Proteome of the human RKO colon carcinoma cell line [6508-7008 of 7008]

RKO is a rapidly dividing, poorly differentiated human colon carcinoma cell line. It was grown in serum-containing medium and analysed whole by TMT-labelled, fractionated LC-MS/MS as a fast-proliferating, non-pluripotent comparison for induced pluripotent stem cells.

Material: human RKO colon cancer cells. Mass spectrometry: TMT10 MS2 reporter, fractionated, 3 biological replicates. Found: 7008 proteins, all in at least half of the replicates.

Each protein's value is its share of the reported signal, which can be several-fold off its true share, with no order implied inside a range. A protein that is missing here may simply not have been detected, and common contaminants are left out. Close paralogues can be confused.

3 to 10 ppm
• A0A1W2PRB8 (Cofactor required for Sp1 transcriptional activation subunit 6)
• ABAT (4-aminobutyrate aminotransferase, mitochondrial)
• ABCC5 (ATP-binding cassette sub-family C member 5)
• ACP6 (Lysophosphatidic acid phosphatase type 6)
• ACSM3 (Acyl-coenzyme A synthetase ACSM3, mitochondrial)
• ACTG1 (Actin, cytoplasmic 2)
• ADAP1 (Arf-GAP with dual PH domain-containing protein 1)
• ADGRA3 (Adhesion G protein-coupled receptor A3)
• ADGRG1 (Adhesion G-protein coupled receptor G1)
• AFAP1L2 (Actin filament-associated protein 1-like 2)
• AFM (Afamin)
• AHDC1 (Transcription factor Gibbin)
• AKAP11 (A-kinase anchor protein 11)
• ALG9 (Alpha-1,2-mannosyltransferase ALG9)
• ALKBH2 (DNA oxidative demethylase ALKBH2)
• ALKBH7 (Alpha-ketoglutarate-dependent dioxygenase alkB homolog 7, mitochondrial)
• AMDHD2 (N-acetylglucosamine-6-phosphate deacetylase)
• AMMECR1 (Nuclear protein AMMECR1)
• ANGEL2 (Protein angel homolog 2)
• ANKRD40 (Ankyrin repeat domain-containing protein 40)
• ANOS1 (Anosmin-1)
• ANTXR1 (Anthrax toxin receptor 1)
• AP1S2 (AP-1 complex subunit sigma-2)
• AP5B1 (AP-5 complex subunit beta-1)
• APBB1 (Amyloid beta precursor protein binding family B member 1)
• APOBEC3C (DNA dC->dU-editing enzyme APOBEC-3C)
• APOD (Apolipoprotein D)
• ARHGAP32/ARHGAP33 (Rho GTPase-activating protein 32)
• ARHGEF19 (Rho guanine nucleotide exchange factor 19)
• ARHGEF26 (Rho guanine nucleotide exchange factor 26)
• ARID5B (AT-rich interactive domain-containing protein 5B)
• ARMC5 (Armadillo repeat-containing protein 5)
• ATAD2B (ATPase family AAA domain-containing protein 2B)
• BAHD1 (Bromo adjacent homology domain-containing 1 protein)
• BBS4 (BBSome complex member BBS4)
• BBS9 (Protein PTHB1)
• BCKDHB (2-oxoisovalerate dehydrogenase subunit beta, mitochondrial)
• BCLAF3 (BCLAF1 and THRAP3 family member 3)
• BICRA (BRD4-interacting chromatin-remodeling complex-associated protein)
• BRMS1 (Breast cancer metastasis-suppressor 1)
• BRWD3 (Bromodomain and WD repeat-containing protein 3)
• C11orf54 (Ester hydrolase C11orf54)
• C1GALT1C1 (C1GALT1-specific chaperone 1)
• C1orf43 (Protein C1orf43)
• C3orf38 (Uncharacterized protein C3orf38)
• CABLES1 (CDK5 and ABL1 enzyme substrate 1)
• CBR4 (3-oxoacyl-[acyl-carrier-protein] reductase)
• CCDC102A (Coiled-coil domain-containing protein 102A)
• CCDC61 (Centrosomal protein CCDC61)
• CCDC92 (Coiled-coil domain-containing protein 92)
• CDC25C (M-phase inducer phosphatase 3)
• CDC42BPG (Serine/threonine-protein kinase MRCK gamma)
• CDK14 (Cyclin-dependent kinase 14)
• CDKN1B (Cyclin-dependent kinase inhibitor 1B)
• CDPF1 (Cysteine-rich DPF motif domain-containing protein 1)
• CDS2 (Phosphatidate cytidylyltransferase 2)
• CENPK (Centromere protein K)
• CES2 (Cocaine esterase)
• CHFR (E3 ubiquitin-protein ligase CHFR)
• CHMP6 (Charged multivesicular body protein 6)
• CHST4 (Carbohydrate sulfotransferase 4)
• CLCN3 (H(+)/Cl(-) exchange transporter 3)
• CLEC3B (Tetranectin)
• CLK2 (Dual specificity protein kinase CLK2)
• CLN6 (Ceroid-lipofuscinosis neuronal protein 6)
• CNPY4 (Protein canopy homolog 4)
• CNTLN (Centlein)
• COBLL1 (Cordon-bleu protein-like 1)
• COL4A5 (Collagen alpha-5(IV) chain)
• COMTD1 (Catechol O-methyltransferase domain-containing protein 1)
• CRIM1 (Cysteine-rich motor neuron 1 protein)
• CRY1 (Cryptochrome-1)
• CTDSP2 (Carboxy-terminal domain RNA polymerase II polypeptide A small phosphatase 2)
• DAB2 (Disabled homolog 2)
• DCAF10 (DDB1- and CUL4-associated factor 10)
• DCAKD (Dephospho-CoA kinase domain-containing protein)
• DCP2 (m7GpppN-mRNA hydrolase)
• DCUN1D4 (DCN1-like protein 4)
• DEF8 (Differentially expressed in FDCP 8 homolog)
• DENND2B (DENN domain-containing protein 2B)
• DENND5B (DENN domain-containing protein 5B)
• DHRS1 (Dehydrogenase/reductase SDR family member 1)
• DHX32 (Putative pre-mRNA-splicing factor ATP-dependent RNA helicase DHX32)
• DIP2C (Disco-interacting protein 2 homolog C)
• DNAJC15 (DnaJ homolog subfamily C member 15)
• DOP1A (Protein DOP1A)
• DPF1 (Zinc finger protein neuro-d4)
• DSE (Dermatan-sulfate epimerase)
• DTWD2 (tRNA-uridine aminocarboxypropyltransferase 2)
• DTX2 (Probable E3 ubiquitin-protein ligase DTX2)
• DYNC2LI1 (Cytoplasmic dynein 2 light intermediate chain 1)
• DYSF (Dysferlin)
• EEF1AKMT2 (EEF1A lysine methyltransferase 2)
• EEPD1 (Endonuclease/exonuclease/phosphatase family domain-containing protein 1)
• EI24 (Etoposide-induced protein 2.4 homolog)
• EIF2AK3 (Eukaryotic translation initiation factor 2-alpha kinase 3)
• EIF4E3 (Eukaryotic translation initiation factor 4E type 3)
• EIF4EBP1 (Eukaryotic translation initiation factor 4E-binding protein 1)
• EML1 (Echinoderm microtubule-associated protein-like 1)
• EMSY (BRCA2-interacting transcriptional repressor EMSY)
• ENTPD5 (Nucleoside diphosphate phosphatase ENTPD5)
• ENTPD6 (Ectonucleoside triphosphate diphosphohydrolase 6)
• EPHA4 (Ephrin type-A receptor 4)
• EPHB1 (Ephrin type-B receptor 1)
• EPHB2 (Ephrin type-B receptor 2)
• EPHX2 (Bifunctional epoxide hydrolase 2)
• ERCC8 (DNA excision repair protein ERCC-8)
• ERG28 (Ergosterol biosynthetic protein 28 homolog)
• FAAH (Fatty-acid amide hydrolase 1)
• FABP1 (Fatty acid-binding protein, liver)
• FAM193B (Protein FAM193B)
• FBXL15 (F-box/LRR-repeat protein 15)
• FBXO38 (F-box only protein 38)
• FGD6 (FYVE, RhoGEF and PH domain-containing protein 6)
• FGFR1 (Fibroblast growth factor receptor 1)
• FGFR4 (Fibroblast growth factor receptor 4)
• FHDC1 (FH2 domain-containing protein 1)
• FHIP1A (FHF complex subunit HOOK-interacting protein 1A)
• FIRRM (FIGNL1-interacting regulator of recombination and mitosis)
• FOXO3/FOXO6 (Forkhead box protein O3)
• FPGT/TNNI3K (Fucose-1-phosphate guanylyltransferase)
• FRMD6 (FERM domain-containing protein 6)
• FUT11 (GDP-fucose protein O-fucosyltransferase 4)
• G2E3 (G2/M phase-specific E3 ubiquitin-protein ligase)
• GALNT10 (Polypeptide N-acetylgalactosaminyltransferase 10)
• GCSH (Glycine cleavage system H protein, mitochondrial)
• GFOD2 (Glucose-fructose oxidoreductase domain-containing protein 2)
• GGT7 (Glutathione hydrolase 7)
• GMPPB (Mannose-1-phosphate guanylyltransferase catalytic subunit beta)
• GORAB (RAB6-interacting golgin)
• GPC3 (Glypican-3)
• GPR89B/GPR89A (Golgi pH regulator B)
• GPRASP2 (G-protein coupled receptor-associated sorting protein 2)
• GRAMD1B (Protein Aster-B)
• GSDMD (Gasdermin-D)
• GTF3A (Transcription factor IIIA)
• HELZ2 (3'-5' exoribonuclease HELZ2)
• HINT2 (Adenosine 5'-monophosphoramidase HINT2)
• HOXA13/HOXC13 (Homeobox protein Hox-A13)
• ID1 (DNA-binding protein inhibitor ID-1)
• IFIT3 (Interferon-induced protein with tetratricopeptide repeats 3)
• IFT20 (Intraflagellar transport protein 20 homolog)
• IFT70A (Intraflagellar transport protein 70A)
• IGFBP5 (Insulin-like growth factor-binding protein 5)
• IGSF1 (Immunoglobulin superfamily member 1)
• IMPACT (Protein IMPACT)
• IQSEC2 (IQ motif and SEC7 domain-containing protein 2)
• IRF6 (Interferon regulatory factor 6)
• JAGN1 (Protein jagunal homolog 1)
• JAM3 (Junctional adhesion molecule C)
• JCAD (Junctional cadherin 5-associated protein)
• KBTBD2 (Kelch repeat and BTB domain-containing protein 2)
• KCT2 (Keratinocyte-associated transmembrane protein 2)
• KDM4B (Lysine-specific demethylase 4B)
• KDM6A (Lysine-specific demethylase 6A)
• KIAA0513 (Uncharacterized protein KIAA0513)
• KIAA1191 (Putative monooxygenase p33MONOX)
• KIAA1586 (E3 SUMO-protein ligase KIAA1586)
• KIRREL1 (Kin of IRRE-like protein 1)
• KLF5 (Krueppel-like factor 5)
• KLHDC10 (Kelch domain-containing protein 10)
• KMT2C (Histone-lysine N-methyltransferase 2C)
• KRAS (GTPase KRas)
• KSR1 (Kinase suppressor of Ras 1)
• LARGE2 (Xylosyl- and glucuronyltransferase LARGE2)
• LCK (Tyrosine-protein kinase Lck)
• LEPROTL1 (Leptin receptor overlapping transcript-like 1)
• LIPT2 (Octanoyl-[acyl-carrier-protein]:protein N-octanoyltransferase LIPT2, mitochondrial)
• LNX2 (Ligand of Numb protein X 2)
• LRIG1 (Leucine-rich repeats and immunoglobulin-like domains protein 1)
• LRRC58 (Leucine-rich repeat-containing protein 58)
• LTBP3 (Latent-transforming growth factor beta-binding protein 3)
• LYSMD1 (LysM and putative peptidoglycan-binding domain-containing protein 1)
• MAF1 (Repressor of RNA polymerase III transcription MAF1 homolog)
• MAN2A2 (Alpha-mannosidase 2x)
• MAP2K6 (Dual specificity mitogen-activated protein kinase kinase 6)
• MAPDA (N6-Methyl-AMP deaminase)
• MAPKBP1 (Mitogen-activated protein kinase-binding protein 1)
• MARCHF7 (E3 ubiquitin-protein ligase MARCHF7)
• MAST2 (Microtubule-associated serine/threonine-protein kinase 2)
• MCEE (Methylmalonyl-CoA epimerase, mitochondrial)
• MDP1 (Magnesium-dependent phosphatase 1)
• MED25 (Mediator of RNA polymerase II transcription subunit 25)
• MED26 (Mediator of RNA polymerase II transcription subunit 26)
• METAP1D (Methionine aminopeptidase 1D, mitochondrial)
• MEX3B (RNA-binding protein MEX3B)
• MMAA (Methylmalonic aciduria type A protein, mitochondrial)
• MPV17 (Mitochondrial inner membrane protein Mpv17)
• MT1X (Metallothionein-1X)
• MTCL3 (Microtubule cross-linking factor 3)
• MTHFR (Methylenetetrahydrofolate reductase (NADPH))
• MTUS1 (Microtubule-associated tumor suppressor 1)
• MTX2 (Metaxin-2)
• MVB12A (Multivesicular body subunit 12A)
• MXRA5 (Matrix-remodeling-associated protein 5)
• MYRF (Myelin regulatory factor)
• NAGLU (Alpha-N-acetylglucosaminidase)
• NANP (N-acylneuraminate-9-phosphatase)
• NAXD (ATP-dependent (S)-NAD(P)H-hydrate dehydratase)
• NBEA (Neurobeachin)
• NCOA7 (Nuclear receptor coactivator 7)
• NDFIP1 (NEDD4 family-interacting protein 1)
• NDRG1 (Protein NDRG1)
• NFKBIA (NF-kappa-B inhibitor alpha)
• NOMO1 (BOS complex subunit NOMO1)
• NR2F2/NR2F1 (COUP transcription factor 2)
• NT5E (5'-nucleotidase)
• NTAQ1 (Protein N-terminal glutamine amidohydrolase)
• OCC1 (Overexpressed in colon carcinoma 1 protein)
• OGFOD2 (2-oxoglutarate and iron-dependent oxygenase domain-containing protein 2)
• OLFM2 (Noelin-2)
• OTUD3 (OTU domain-containing protein 3)
• PARD6G (Partitioning defective 6 homolog gamma)
• PCDHGC3 (Protocadherin gamma-C3)
• PCYOX1L (Prenylcysteine oxidase 1-like)
• PDSS2 (All trans-polyprenyl-diphosphate synthase PDSS2)
• PDZD4 (PDZ domain-containing protein 4)
• PDZK1 (Na(+)/H(+) exchange regulatory cofactor NHE-RF3)
• PEX6 (Peroxisomal ATPase PEX6)
• PIAS3 (E3 SUMO-protein ligase PIAS3)
• PIGQ (Phosphatidylinositol N-acetylglucosaminyltransferase subunit Q)
• PITPNM1 (Membrane-associated phosphatidylinositol transfer protein 1)
• PJA1 (E3 ubiquitin-protein ligase Praja-1)
• PLCD1 (1-phosphatidylinositol 4,5-bisphosphate phosphodiesterase delta-1)
• PLD2 (Phospholipase D2)
• PLEKHA4 (Pleckstrin homology domain-containing family A member 4)
• PLK4 (Serine/threonine-protein kinase PLK4)
• PLXNB1 (Plexin-B1)
• PMS2 (Mismatch repair endonuclease PMS2)
• POLL (DNA polymerase lambda)
• POMGNT1 (Protein O-linked-mannose beta-1,2-N-acetylglucosaminyltransferase 1)
• PPFIBP2 (Liprin-beta-2)
• PRMT6 (Protein arginine N-methyltransferase 6)
• PRODH (Proline dehydrogenase 1, mitochondrial)
• PROM1 (Prominin-1)
• PTEN (Phosphatidylinositol 3,4,5-trisphosphate 3-phosphatase and dual-specificity protein phosphatase PTEN)
• PTOV1 (Prostate tumor-overexpressed gene 1 protein)
• RAB11FIP4 (Rab11 family-interacting protein 4)
• RAB28 (Ras-related protein Rab-28)
• RAB32 (Ras-related protein Rab-32)
• RAB43 (Ras-related protein Rab-43)
• RETREG2 (Reticulophagy regulator 2)
• RFX5 (DNA-binding protein RFX5)
• RIPK3 (Receptor-interacting serine/threonine-protein kinase 3)
• RMI1 (RecQ-mediated genome instability protein 1)
• RMND5B (E3 ubiquitin-protein transferase RMND5B)
• RND3 (Rho-related GTP-binding protein RhoE)
• RNF141 (RING finger protein 141)
• RNF145 (RING finger protein 145)
• RNF150/RNF130 (RING finger protein 150)
• RNF170 (E3 ubiquitin-protein ligase RNF170)
• RNF8 (E3 ubiquitin-protein ligase RNF8)
• ROR2 (Tyrosine-protein kinase transmembrane receptor ROR2)
• RPS6KC1 (Ribosomal protein S6 kinase delta-1)
• RUNDC1 (RUN domain-containing protein 1)
• S100A9 (Protein S100-A9)
• SALL3 (Sal-like protein 3)
• SAV1 (Protein salvador homolog 1)
• SCAP (Sterol regulatory element-binding protein cleavage-activating protein)
• SCFD2 (Sec1 family domain-containing protein 2)
• SELENOM (Selenoprotein M)
• SELENON (Selenoprotein N)
• SEMG1/SEMG2 (Semenogelin-1)
• SETD1B (Histone-lysine N-methyltransferase SETD1B)
• SEZ6L2 (Seizure 6-like protein 2)
• SFT2D3 (Vesicle transport protein SFT2C)
• SGCB (Beta-sarcoglycan)
• SGK2 (Serine/threonine-protein kinase Sgk2)
• SH3BP5 (SH3 domain-binding protein 5)
• SHFL (Shiftless antiviral inhibitor of ribosomal frameshifting protein)
• SIDT2 (SID1 transmembrane family member 2)
• SIGMAR1 (Sigma non-opioid intracellular receptor 1)
• SLC12A9 (Solute carrier family 12 member 9)
• SLC15A4 (Solute carrier family 15 member 4)
• SLC43A1 (Large neutral amino acids transporter small subunit 3)
• SLC6A6 (Sodium- and chloride-dependent taurine transporter)
• SMARCAL1 (SWI/SNF-related matrix-associated actin-dependent regulator of chromatin subfamily A-like protein 1)
• SMPD2 (Sphingomyelin phosphodiesterase 2)
• SNAPC5 (snRNA-activating protein complex subunit 5)
• SNRPE (Small nuclear ribonucleoprotein E)
• SNTA1 (Alpha-1-syntrophin)
• SNURF (SNRPN upstream reading frame protein)
• SORBS2 (Sorbin and SH3 domain-containing protein 2)
• SOX11 (Transcription factor SOX-11)
• SOX4 (Transcription factor SOX-4)
• SPATA13 (Spermatogenesis-associated protein 13)
• SPATA2 (Spermatogenesis-associated protein 2)
• SS18L1 (Calcium-responsive transactivator)
• SSBP3 (Single-stranded DNA-binding protein 3)
• SSH1 (Protein phosphatase Slingshot homolog 1)
• STARD4 (StAR-related lipid transfer protein 4)
• STK11IP (Serine/threonine-protein kinase 11-interacting protein)
• STON2 (Stonin-2)
• SUCO (SUN domain-containing ossification factor)
• SUPT20H (Transcription factor SPT20 homolog)
• TAGLN3 (Transgelin-3)
• TAPBP (Tapasin)
• TAPT1 (Transmembrane anterior posterior transformation protein 1 homolog)
• TBC1D30 (TBC1 domain family member 30)
• TBCK (TBC domain-containing protein kinase-like protein)
• TBL1X (F-box-like/WD repeat-containing protein TBL1X)
• TCF4 (Transcription factor 4)
• TDG (G/T mismatch-specific thymine DNA glycosylase)
• TEDC1 (Tubulin epsilon and delta complex protein 1)
• TENM3 (Teneurin-3)
• TFDP1 (Transcription factor Dp-1)
• TGFBI (Transforming growth factor-beta-induced protein ig-h3)
• TGIF1 (Homeobox protein TGIF1)
• THG1L (Probable tRNA(His) guanylyltransferase)
• TMBIM1 (Protein lifeguard 3)
• TMCO6 (Transmembrane and coiled-coil domain-containing protein 6)
• TMEM165 (Putative divalent cation/proton antiporter TMEM165)
• TMEM205 (Transmembrane protein 205)
• TMEM256 (Transmembrane protein 256)
• TMEM263 (Transmembrane protein 263)
• TMEM63A (Mechanosensitive cation channel TMEM63A)
• TNFRSF21 (Tumor necrosis factor receptor superfamily member 21)
• TOR3A (Torsin-3A)
• TP53I11 (Tumor protein p53-inducible protein 11)
• TPP1 (Tripeptidyl-peptidase 1)
• TRAF4 (TNF receptor-associated factor 4)
• TRIM35 (E3 ubiquitin-protein ligase TRIM35)
• TRIM37 (E3 ubiquitin-protein ligase TRIM37)
• TRO (Trophinin)
• TRPM4 (Transient receptor potential cation channel subfamily M member 4)
• TTC13 (Tetratricopeptide repeat protein 13)
• TTC31 (Tetratricopeptide repeat protein 31)
• TTN (Titin)
• TTPAL (Alpha-tocopherol transfer protein-like)
• TULP3 (Tubby-related protein 3)
• UBQLN2 (Ubiquilin-2)
• UBTD2 (Ubiquitin domain-containing protein 2)
• UBXN2B (UBX domain-containing protein 2B)
• UMAD1 (UBAP1-MVB12-associated (UMA)-domain containing protein 1)
• UNC13D (Protein unc-13 homolog D)
• UPRT (Uracil phosphoribosyltransferase homolog)
• USP40 (Ubiquitin carboxyl-terminal hydrolase 40)
• UTY (Histone demethylase UTY)
• VASH2 (Tubulinyl-Tyr carboxypeptidase 2)
• VIPAS39 (Spermatogenesis-defective protein 39 homolog)
• VWA1 (von Willebrand factor A domain-containing protein 1)
• WLS (Protein wntless homolog)
• XPA (DNA repair protein complementing XP-A cells)
• YIF1B (Protein YIF1B)
• YIPF3 (Protein YIPF3)
• YIPF6 (Protein YIPF6)
• YJU2B (Probable splicing factor YJU2B)
• ZBTB43 (Zinc finger and BTB domain-containing protein 43)
• ZDBF2 (DBF4-type zinc finger-containing protein 2)
• ZFP36L2 (mRNA decay activator protein ZFP36L2)
• ZMAT5 (Zinc finger matrin-type protein 5)
• ZNF131 (Zinc finger protein 131)
• ZNF174 (Zinc finger protein 174)
• ZNF195 (Zinc finger protein 195)
• ZNF202 (Zinc finger protein 202)
• ZNF22 (Zinc finger protein 22)
• ZNF316 (Zinc finger protein 316)
• ZNF511 (Zinc finger protein 511)
• ZNF608 (Zinc finger protein 608)
• ZNF649 (Zinc finger protein 649)
• ZNF787 (Zinc finger protein 787)
• ZNF813 (Zinc finger protein 813)
• ZNF90 (Zinc finger protein 90)

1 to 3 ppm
• ACOX3 (Peroxisomal acyl-coenzyme A oxidase 3)
• AGPAT4 (1-acyl-sn-glycerol-3-phosphate acyltransferase delta)
• AKIRIN1/AKIRIN2 (Akirin-1)
• ANKRD49 (Ankyrin repeat domain-containing protein 49)
• ARHGAP39 (Rho GTPase-activating protein 39)
• ARMCX5 (Armadillo repeat-containing X-linked protein 5)
• ATP1A2 (Sodium/potassium-transporting ATPase subunit alpha-2)
• ATXN7L2 (Ataxin-7-like protein 2)
• BLOC1S4 (Biogenesis of lysosome-related organelles complex 1 subunit 4)
• BLTP1 (Bridge-like lipid transfer protein family member 1)
• C1orf50 (Uncharacterized protein C1orf50)
• CAAP1 (Caspase activity and apoptosis inhibitor 1)
• CACNA2D1 (Voltage-dependent calcium channel subunit alpha-2/delta-1)
• CASP8AP2 (CASP8-associated protein 2)
• CAVIN3 (Caveolae-associated protein 3)
• CCDC8 (Coiled-coil domain-containing protein 8)
• CD81 (CD81 antigen)
• CEP152 (Centrosomal protein of 152 kDa)
• CEP63 (Centrosomal protein of 63 kDa)
• CEP68 (Centrosomal protein of 68 kDa)
• CERCAM (Inactive glycosyltransferase 25 family member 3)
• CLEC16A (Protein CLEC16A)
• CLMN (Calmin)
• COL6A2 (Collagen alpha-2(VI) chain)
• COQ6 (Coenzyme Q6, monooxygenase)
• COX6A1 (Cytochrome c oxidase subunit 6A1, mitochondrial)
• CXXC5 (CXXC-type zinc finger protein 5)
• D2HGDH (D-2-hydroxyglutarate dehydrogenase, mitochondrial)
• DDX11 (ATP-dependent DNA helicase DDX11)
• DHRS3 (Short-chain dehydrogenase/reductase 3)
• DOT1L (Histone-lysine N-methyltransferase, H3 lysine-79 specific)
• EEIG2 (EEIG family member 2)
• EIF4EBP2 (Eukaryotic translation initiation factor 4E-binding protein 2)
• ERBB4 (Receptor tyrosine-protein kinase erbB-4)
• ETV3 (ETS translocation variant 3)
• FAM8A1 (Protein FAM8A1)
• FBXL12 (F-box/LRR-repeat protein 12)
• GAB1 (GRB2-associated-binding protein 1)
• GAS2L1 (GAS2-like protein 1)
• GBA2 (Non-lysosomal glucosylceramidase)
• GDPGP1 (GDP-D-glucose phosphorylase 1)
• GNG10 (Guanine nucleotide-binding protein G(I)/G(S)/G(O) subunit gamma-10)
• H7C0C1 (ATP synthase peripheral stalk subunit OSCP, mitochondrial)
• HASPIN (Serine/threonine-protein kinase haspin)
• IDO1 (Indoleamine 2,3-dioxygenase 1)
• IFT22 (Intraflagellar transport protein 22 homolog)
• IGF2 (Insulin-like growth factor 2)
• IGFBP4 (Insulin-like growth factor-binding protein 4)
• IRS2 (Insulin receptor substrate 2)
• ITPR1 (Inositol 1,4,5-trisphosphate-gated calcium channel ITPR1)
• KBTBD7 (Kelch repeat and BTB domain-containing protein 7)
• KMT2E (Inactive histone-lysine N-methyltransferase 2E)
• LHPP (Phospholysine phosphohistidine inorganic pyrophosphate phosphatase)
• LUM (Lumican)
• MEX3C (RNA-binding E3 ubiquitin-protein ligase MEX3C)
• MIPOL1 (Mirror-image polydactyly gene 1 protein)
• MITD1 (MIT domain-containing protein 1)
• MSRB2 (Methionine-R-sulfoxide reductase B2, mitochondrial)
• MT-ND4 (NADH-ubiquinone oxidoreductase chain 4)
• NFYA (Nuclear transcription factor Y subunit alpha)
• NPRL3 (GATOR1 complex protein NPRL3)
• NRP2 (Neuropilin-2)
• NSMAF (Protein FAN)
• NUBP2 (Cytosolic Fe-S cluster assembly factor NUBP2)
• PDGFRB (Platelet-derived growth factor receptor beta)
• PELI1 (E3 ubiquitin-protein ligase pellino homolog 1)
• PHAF1 (Phagosome assembly factor 1)
• PMM1 (Phosphomannomutase 1)
• POT1 (Protection of telomeres protein 1)
• PPM1L (Protein phosphatase 1L)
• PPP1R17 (Protein phosphatase 1 regulatory subunit 17)
• PPP2R3A (Serine/threonine-protein phosphatase 2A regulatory subunit B'' subunit alpha)
• PRDM11 (PR domain-containing protein 11)
• PSMG3 (Proteasome assembly chaperone 3)
• R3HDM4 (R3H domain-containing protein 4)
• RAD51D (DNA repair protein RAD51 homolog 4)
• RANGRF (Ran guanine nucleotide release factor)
• ROGDI (Protein rogdi homolog)
• S100A14 (Protein S100-A14)
• SEMA3C (Semaphorin-3C)
• SENP2 (Sentrin-specific protease 2)
• SLC30A5 (Proton-coupled zinc antiporter SLC30A5)
• SLC9A6 (Sodium/hydrogen exchanger 6)
• SLITRK6 (SLIT and NTRK-like protein 6)
• SNX11 (Sorting nexin-11)
• SPNS1 (Protein spinster homolog 1)
• SRF (Serum response factor)
• ST6GAL1 (Beta-galactoside alpha-2,6-sialyltransferase 1)
• STARD3 (StAR-related lipid transfer protein 3)
• STC2 (Stanniocalcin-2)
• STYX (Serine/threonine/tyrosine-interacting protein)
• SUFU (Suppressor of fused homolog)
• SUN2 (SUN domain-containing protein 2)
• TANGO2 (Transport and Golgi organization protein 2 homolog)
• TCEAL2 (Transcription elongation factor A protein-like 2)
• TIAM1 (Rho guanine nucleotide exchange factor TIAM1)
• TMED8 (Protein TMED8)
• TMEM63B (Mechanosensitive cation channel TMEM63B)
• TRAPPC6A (Trafficking protein particle complex subunit 6A)
• TUSC3 (Dolichyl-diphosphooligosaccharide--protein glycosyltransferase subunit TUSC3)
• TYRO3 (Tyrosine-protein kinase receptor TYRO3)
• UBIAD1 (UbiA prenyltransferase domain-containing protein 1)
• USP12 (Ubiquitin carboxyl-terminal hydrolase 12)
• WASHC3 (WASH complex subunit 3)
• WDFY3 (WD repeat and FYVE domain-containing protein 3)
• WDR19 (WD repeat-containing protein 19)
• WDR45 (WD repeat domain phosphoinositide-interacting protein 4)
• YAF2 (YY1-associated factor 2)
• ZNF3 (Zinc finger protein 3)

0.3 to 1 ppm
• ACOT8 (Acyl-coenzyme A thioesterase 8)
• ARHGEF17 (Rho guanine nucleotide exchange factor 17)
• ASAP3 (Arf-GAP with SH3 domain, ANK repeat and PH domain-containing protein 3)
• BLOC1S3 (Biogenesis of lysosome-related organelles complex 1 subunit 3)
• BRF1 (Transcription factor IIIB 90 kDa subunit)
• C14orf119 (Uncharacterized protein C14orf119)
• CCND1 (G1/S-specific cyclin-D1)
• CREB1 (Cyclic AMP-responsive element-binding protein 1)
• DYNLL2 (Dynein light chain 2, cytoplasmic)
• FNTB (Protein farnesyltransferase subunit beta)
• GCA (Grancalcin)
• HDAC3 (Histone deacetylase 3)
• IFT43 (Intraflagellar transport protein 43 homolog)
• MANBAL (Protein MANBAL)
• MARVELD3 (MARVEL domain-containing protein 3)
• MCFD2 (Multiple coagulation factor deficiency protein 2)
• MVK (Mevalonate kinase)
• NADK (NAD kinase)
• PHKA2 (Phosphorylase b kinase regulatory subunit alpha, liver isoform)
• PLPP3 (Phospholipid phosphatase 3)
• RAB11FIP2 (Rab11 family-interacting protein 2)
• RAB36 (Ras-related protein Rab-36)
• RALGPS2 (Ras-specific guanine nucleotide-releasing factor RalGPS2)
• SPP1 (Osteopontin)
• TMEM120B (Transmembrane protein 120B)
• TMEM9B (Transmembrane protein 9B)
• TTL (Tubulin--tyrosine ligase)
• UGGT2 (UDP-glucose:glycoprotein glucosyltransferase 2)
• ZNF141/ZNF519/ZNF732 (Zinc finger protein 141)